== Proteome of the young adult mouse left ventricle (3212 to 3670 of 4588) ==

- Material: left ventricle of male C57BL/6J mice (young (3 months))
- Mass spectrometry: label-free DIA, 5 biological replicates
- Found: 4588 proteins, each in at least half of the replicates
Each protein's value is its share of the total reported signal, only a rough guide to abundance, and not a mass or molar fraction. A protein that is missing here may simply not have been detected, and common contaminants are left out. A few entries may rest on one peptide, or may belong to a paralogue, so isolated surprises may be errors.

Nt5e: 5.7 ppm; Pir: 5.7 ppm, seen in 3 of 5; Nudt16: 5.7 ppm; Itih3: 5.7 ppm; Pet100: 5.7 ppm; Htatsf1: 5.7 ppm; Shank3: 5.7 ppm; Brcc3: 5.6 ppm, seen in 4 of 5; Nudt12: 5.6 ppm; A1bg: 5.6 ppm; Ap3s2: 5.6 ppm; Vps33b: 5.6 ppm; Skic3: 5.6 ppm; Mettl26: 5.6 ppm; Ccdc43: 5.6 ppm; Synj1: 5.6 ppm; Fus: 5.6 ppm, seen in 4 of 5; Tcea1: 5.6 ppm; Osgepl1: 5.6 ppm, seen in 4 of 5; Lpgat1: 5.6 ppm; Slc35b2: 5.6 ppm; Col14a1: 5.6 ppm; Prmt5: 5.6 ppm; Acsm5: 5.6 ppm; Plod3: 5.5 ppm; Fbln2: 5.5 ppm; Apoc2: 5.5 ppm, seen in 4 of 5; Cpn1: 5.5 ppm; Akap12: 5.5 ppm; Vasp: 5.5 ppm, seen in 4 of 5.
Ptpn23: 5.5 ppm; H1-1: 5.5 ppm; Sacs: 5.5 ppm; Tgfb1i1: 5.5 ppm; Wdr48: 5.5 ppm; Svip: 5.5 ppm; Pex7: 5.5 ppm; Heatr3: 5.5 ppm; Arvcf: 5.5 ppm; Fkbp11: 5.5 ppm; Focad: 5.5 ppm; Rbm12: 5.5 ppm; Nfkb1: 5.5 ppm; Corin: 5.5 ppm; Syn2: 5.5 ppm; Parp12: 5.5 ppm; Rpa1: 5.5 ppm; Chmp3: 5.5 ppm; Hmgcs2: 5.5 ppm; H2-Ab1: 5.4 ppm; Ccdc50: 5.4 ppm; Klc2: 5.4 ppm, seen in 4 of 5; Efnb3: 5.4 ppm; Usp10: 5.4 ppm; Fmo2: 5.4 ppm; Mtr: 5.4 ppm; Glrx2: 5.4 ppm; Aqp7: 5.4 ppm, seen in 4 of 5; Prpf4: 5.4 ppm; Snrpf: 5.4 ppm.
Pnpla2: 5.4 ppm; Pex6: 5.4 ppm; Odr4: 5.4 ppm; Ptrh2: 5.4 ppm; Cryzl1: 5.4 ppm; Washc4: 5.4 ppm; Sdf2l1: 5.4 ppm; Ctnnbl1: 5.4 ppm, seen in 3 of 5; Rabep2: 5.4 ppm; Parp3: 5.4 ppm; Cuedc2: 5.4 ppm; Sec63: 5.4 ppm, seen in 3 of 5; Eps15: 5.4 ppm; Atg5: 5.4 ppm; Uaca: 5.4 ppm; Spcs3: 5.4 ppm, seen in 4 of 5; Stx5: 5.4 ppm; Dnajc3: 5.3 ppm; Dnajc25: 5.3 ppm; Gbp3: 5.3 ppm; Fam3c: 5.3 ppm; Selenot: 5.3 ppm; Slc2a1: 5.3 ppm; Gbp7: 5.3 ppm; Fam120c: 5.3 ppm; Golga3: 5.3 ppm; Thoc1: 5.3 ppm; Rrm1: 5.3 ppm; Pex5: 5.3 ppm; Hdac10: 5.3 ppm, seen in 3 of 5.
Arhgef1: 5.3 ppm; Atp2a3: 5.3 ppm, seen in 4 of 5; Taok1: 5.3 ppm; Fbxl20: 5.3 ppm; Aasdhppt: 5.2 ppm; Bcas3: 5.2 ppm, seen in 4 of 5; Armc8: 5.2 ppm; Sec61b: 5.2 ppm; Plekha2: 5.2 ppm; Abhd5: 5.2 ppm; Cmtr1: 5.2 ppm; Stab1: 5.2 ppm; Retreg1: 5.2 ppm; Dmpk: 5.2 ppm; Mob4: 5.2 ppm; Rabl6: 5.2 ppm; Ddx42: 5.2 ppm; Golt1b: 5.2 ppm, seen in 4 of 5; Cherp: 5.2 ppm; Celf1: 5.2 ppm; Derl2: 5.2 ppm; Manba: 5.1 ppm; Usp2: 5.1 ppm; Rap1gap2: 5.1 ppm; Phospho2: 5.1 ppm; Fnbp1: 5.1 ppm; Akt1: 5.1 ppm; Gmpr2: 5.1 ppm, seen in 4 of 5; Ankrd40: 5.1 ppm; Mrpl14: 5.1 ppm.
Nfix: 5.1 ppm; Pip4p2: 5.1 ppm; Scaf4: 5.1 ppm; Inpp4a: 5.1 ppm; Ppfia3: 5.1 ppm, seen in 4 of 5; Ccpg1: 5.1 ppm; Atp13a1: 5.1 ppm; Cox10: 5.1 ppm; Vamp7: 5.1 ppm, seen in 3 of 5; Umps: 5.1 ppm; Fxr1: 5 ppm; Tpd52: 5 ppm; Glyr1: 5 ppm; Nt5c3b: 5 ppm; Cstf2: 5 ppm; Trim25: 5 ppm; Tm2d2: 5 ppm; Rmdn2: 5 ppm; Sord: 5 ppm, seen in 4 of 5; Ilkap: 5 ppm; Rmc1: 5 ppm, seen in 4 of 5; Tmem214: 5 ppm; Hdgfl2: 5 ppm; Xpot: 5 ppm; Rnmt: 5 ppm; Gns: 5 ppm; Washc5: 5 ppm; Gtf2b: 5 ppm; Sh3gl1: 4.9 ppm; Abca9: 4.9 ppm.
Thumpd3: 4.9 ppm, seen in 3 of 5; Mindy2: 4.9 ppm; Akap9: 4.9 ppm; Mtrex: 4.9 ppm; P01630 (Ig kappa chain V-II region 7S34.1): 4.9 ppm; Sf1: 4.9 ppm; Diaph2: 4.9 ppm; Usp25: 4.9 ppm; Vamp8: 4.9 ppm; Csrp2: 4.9 ppm, seen in 4 of 5; Sart1: 4.9 ppm; Sfxn4: 4.9 ppm; C8a: 4.9 ppm; Fsd1l: 4.9 ppm, seen in 3 of 5; Btd: 4.9 ppm; Vcpip1: 4.9 ppm; Ythdf3: 4.9 ppm; Wdr91: 4.9 ppm; F13b: 4.9 ppm; Cox15: 4.8 ppm; Agfg1: 4.8 ppm; Pcmtd2: 4.8 ppm; Fam136a: 4.8 ppm; Parp4: 4.8 ppm; Pgm2l1: 4.8 ppm; Mapk8ip3: 4.8 ppm; Dnajb12: 4.8 ppm; Tmod4: 4.8 ppm; Ccdc167: 4.8 ppm; Dnajc10: 4.8 ppm.
Rab33b: 4.8 ppm; Apoc3: 4.8 ppm, seen in 4 of 5; Cox19: 4.8 ppm; Dnaaf5: 4.8 ppm; Cyp20a1: 4.8 ppm; Arap3: 4.8 ppm; Tap2: 4.8 ppm; Iqsec1: 4.8 ppm; Antxr2: 4.8 ppm; Igfals: 4.8 ppm; Pcnt: 4.8 ppm; Ap4s1: 4.8 ppm; Slc20a2: 4.7 ppm; Ptges3l: 4.7 ppm, seen in 4 of 5; Lemd3: 4.7 ppm; Uevld: 4.7 ppm; Trip12: 4.7 ppm; Tap1: 4.7 ppm; Ric8a: 4.7 ppm; Fgfr1op2: 4.7 ppm; Hgs: 4.7 ppm, seen in 4 of 5; Fuom: 4.7 ppm; Pcid2: 4.7 ppm, seen in 4 of 5; Dock1: 4.7 ppm; Akap8l: 4.7 ppm; Smarcb1: 4.7 ppm; Thoc2: 4.7 ppm; Sipa1: 4.7 ppm; Fcho2: 4.7 ppm; Gopc: 4.7 ppm.
Cd5l: 4.6 ppm; Uckl1: 4.6 ppm; Carhsp1: 4.6 ppm; Sorbs3: 4.6 ppm, seen in 4 of 5; Nup107: 4.6 ppm; Cfi: 4.6 ppm; Pten: 4.6 ppm; Skic2: 4.6 ppm; Pip4k2b: 4.6 ppm; Tbc1d17: 4.6 ppm; B4gat1: 4.6 ppm, seen in 4 of 5; Kifc3: 4.6 ppm; P01843 (Ig lambda-1 chain C region): 4.6 ppm, seen in 3 of 5; Eefsec: 4.6 ppm; Pltp: 4.6 ppm; Smarca4: 4.6 ppm; Tm9sf1: 4.6 ppm; Pdia5: 4.6 ppm; Abhd18: 4.6 ppm; Sesn1: 4.6 ppm; Lifr: 4.6 ppm; Micu1: 4.6 ppm; Gltp: 4.6 ppm; Akr1b7: 4.6 ppm; Supt4h1a/Supt4h1b: 4.6 ppm; Mavs: 4.5 ppm, seen in 4 of 5; Mocs3: 4.5 ppm; Asap2: 4.5 ppm, seen in 3 of 5; Scamp1: 4.5 ppm; Zw10: 4.5 ppm.
Oard1: 4.5 ppm; Extl2: 4.5 ppm; Slco3a1: 4.5 ppm; Nme6: 4.5 ppm; Tax1bp1: 4.5 ppm; Wdr44: 4.5 ppm; Xrcc5: 4.5 ppm; Mapk9: 4.5 ppm, seen in 3 of 5; Zpr1: 4.5 ppm; Chchd4: 4.5 ppm; Acbd5: 4.5 ppm; Cog2: 4.5 ppm; Ybx3: 4.5 ppm; Atp6ap1: 4.4 ppm; Jam3: 4.4 ppm; Tbc1d15: 4.4 ppm; Tmem168: 4.4 ppm; Sgce: 4.4 ppm; Grb10: 4.4 ppm; Ube4b: 4.4 ppm; Pm20d1: 4.4 ppm; Angel2: 4.4 ppm; Tex264: 4.4 ppm; Rnaset2a/Rnaset2b: 4.4 ppm; Commd1: 4.4 ppm; Zer1: 4.4 ppm; Ppip5k1: 4.4 ppm; Bloc1s4: 4.4 ppm; Rp2: 4.4 ppm; Atp11a: 4.3 ppm.
Cd200: 4.3 ppm; Egfr: 4.3 ppm; Cnot10: 4.3 ppm; Frg1: 4.3 ppm, seen in 4 of 5; Sil1: 4.3 ppm; Kctd12: 4.3 ppm; Ulk3: 4.3 ppm; Tmco1: 4.3 ppm; Ephb4: 4.3 ppm, seen in 4 of 5; Stx16: 4.3 ppm; Dock6: 4.3 ppm; Galns: 4.3 ppm; Lage3: 4.3 ppm, seen in 4 of 5; Snapin: 4.3 ppm, seen in 3 of 5; Ggcx: 4.3 ppm, seen in 4 of 5; Plscr1: 4.3 ppm; Atxn2l: 4.3 ppm; Elmo1: 4.3 ppm; Relch: 4.3 ppm; Tmub1: 4.2 ppm; Borcs5: 4.2 ppm; P18524 (Ig heavy chain V region RF): 4.2 ppm, seen in 4 of 5; Vps52: 4.2 ppm; Pcna: 4.2 ppm; Twf1: 4.2 ppm, seen in 3 of 5; Hgsnat: 4.2 ppm, seen in 4 of 5; Armh3: 4.2 ppm, seen in 4 of 5; Csnk1g1: 4.2 ppm, seen in 3 of 5; Fhod1: 4.2 ppm; S1pr1: 4.2 ppm.
Mia2: 4.2 ppm; Npc1: 4.2 ppm; Mocs2: 4.2 ppm, seen in 4 of 5; Trmt2a: 4.2 ppm; Rab28: 4.2 ppm, seen in 3 of 5; P03976 (Ig kappa chain V-II region 17S29.1): 4.2 ppm; Wdr18: 4.2 ppm, seen in 4 of 5; Mettl13: 4.2 ppm; Mospd2: 4.2 ppm, seen in 4 of 5; Ahsg: 4.2 ppm; Taok3: 4.2 ppm; Ddx47: 4.2 ppm; Zyg11b: 4.2 ppm, seen in 4 of 5; Nhlrc1: 4.2 ppm; Wasf2: 4.2 ppm; Rabep1: 4.2 ppm; Tarbp2: 4.2 ppm; Ncam1: 4.2 ppm; Triobp: 4.1 ppm; Naa30: 4.1 ppm; Cdk11b: 4.1 ppm, seen in 4 of 5; Tor1b: 4.1 ppm, seen in 4 of 5; Pofut2: 4.1 ppm, seen in 4 of 5; Mief1: 4.1 ppm; Ubr1: 4.1 ppm; Eif2b5: 4.1 ppm; Psme3: 4.1 ppm; Thbs1: 4.1 ppm; Mad1l1: 4.1 ppm; Supt6h: 4.1 ppm.
Nemf: 4.1 ppm; Cd82: 4.1 ppm; Alg3: 4.1 ppm; Vsx2: 4.1 ppm; Pds5b: 4.1 ppm; Trim7: 4.1 ppm; Ptpn9: 4.1 ppm; Trim12a: 4.1 ppm; Top3b: 4.1 ppm; Xrn2: 4.1 ppm; Ankle2: 4.1 ppm; Bag1: 4.1 ppm; Lrrc8a: 4.1 ppm; Nup214: 4.1 ppm; Map7: 4.1 ppm; Dtnbp1: 4.1 ppm; Mrps25: 4.1 ppm; Tbl1x: 4.1 ppm, seen in 3 of 5; Nup160: 4.1 ppm; Irak1: 4.1 ppm; Fkbp15: 4.1 ppm; Cul7: 4 ppm; Mrpl55: 4 ppm; Lipt1: 4 ppm; Susd2: 4 ppm; Bst2: 4 ppm; Epha4: 4 ppm; Tigar: 4 ppm; Bst1: 4 ppm; Patl1: 4 ppm.
Mon2: 4 ppm; C2: 4 ppm; Stam: 4 ppm; Rel: 4 ppm, seen in 4 of 5; Sike1: 4 ppm; Mink1: 4 ppm, seen in 3 of 5; Trappc2l: 4 ppm, seen in 4 of 5; Gtf2f2: 4 ppm, seen in 4 of 5; Pum1: 4 ppm; Ccser2: 4 ppm; Nedd1: 4 ppm; Mtrf1: 4 ppm, seen in 4 of 5; Cdc34: 4 ppm; Cd151: 4 ppm; Bmal1: 4 ppm, seen in 4 of 5; Slc29a2: 4 ppm, seen in 4 of 5; Dpagt1: 4 ppm; Ppp1r18: 4 ppm; Qsox2: 4 ppm; Pml: 4 ppm; Fip1l1: 4 ppm; Pex14: 4 ppm; Dnajb5: 3.9 ppm; Otud4: 3.9 ppm; Tdrd3: 3.9 ppm; Poglut3: 3.9 ppm; Plvap: 3.9 ppm, seen in 4 of 5; C9orf72: 3.9 ppm; Zbtb20: 3.9 ppm; Gnb5: 3.9 ppm.
Pip4k2c: 3.9 ppm; Ptgds: 3.9 ppm; Tsn: 3.9 ppm; Sh3bgrl2: 3.9 ppm, seen in 3 of 5; Stim1: 3.9 ppm; Bsdc1: 3.9 ppm; Mon1a: 3.9 ppm; Dvl3: 3.9 ppm; Ppp3cb: 3.9 ppm; Gatad2b: 3.9 ppm, seen in 4 of 5; Lpcat1: 3.9 ppm; Ranbp10: 3.9 ppm; Eif2d: 3.8 ppm; Ptpn3: 3.8 ppm; Golph3: 3.8 ppm; Brk1: 3.8 ppm, seen in 4 of 5; Safb2: 3.8 ppm; Ubtf: 3.8 ppm; Nup43: 3.8 ppm; Atg9a: 3.8 ppm; Itfg1: 3.8 ppm; Ubr2: 3.8 ppm; Cnp: 3.8 ppm; Cuedc1: 3.8 ppm; Pon3: 3.8 ppm; Kifbp: 3.8 ppm; Rbp7: 3.8 ppm; Dnajc9: 3.8 ppm; Osbpl11: 3.8 ppm; Fbxo21: 3.8 ppm.
Sh2d4a: 3.8 ppm; Afg2a: 3.8 ppm, seen in 4 of 5; Dym: 3.8 ppm; Dennd4b: 3.8 ppm; Rogdi: 3.8 ppm, seen in 4 of 5; Traf6: 3.8 ppm, seen in 4 of 5; Iah1: 3.8 ppm; Pwp1: 3.8 ppm; Dock9: 3.8 ppm; Tbcd: 3.8 ppm; Myof: 3.8 ppm; Exoc6: 3.7 ppm, seen in 4 of 5; Cstb: 3.7 ppm; Ppp4r3a: 3.7 ppm; Trip6: 3.7 ppm; Agfg2: 3.7 ppm; Trappc10: 3.7 ppm; Ociad2: 3.7 ppm; Larp4: 3.7 ppm; Casp8: 3.7 ppm; Fer: 3.7 ppm, seen in 4 of 5; Impact: 3.7 ppm; Ppm1l: 3.7 ppm; Scrn1: 3.7 ppm; Cdk6: 3.7 ppm; Matn2: 3.7 ppm, seen in 4 of 5; Anapc1: 3.7 ppm; Crnkl1: 3.7 ppm; Pcolce: 3.7 ppm; Cfap20: 3.7 ppm, seen in 3 of 5.
Prrc2c: 3.7 ppm; Cc2d1a: 3.7 ppm; Elp1: 3.7 ppm; Tbc1d13: 3.7 ppm, seen in 4 of 5; Ube2g1: 3.7 ppm; Reps1: 3.7 ppm; Mrpl32: 3.7 ppm, seen in 4 of 5; Ptpn12: 3.7 ppm; Kmt2b: 3.7 ppm.